NCU07941 (Aspartate aminotransferase), Neurospora crassa

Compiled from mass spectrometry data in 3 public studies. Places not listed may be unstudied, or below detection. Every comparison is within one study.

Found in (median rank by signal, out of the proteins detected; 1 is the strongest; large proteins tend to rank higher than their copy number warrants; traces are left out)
mycelium  #640 of 3600 (1 study)
conidia  #640 of 3600 (1 study)
cultured cells  #1100 of 3200 (2 studies, 1100 to 1200)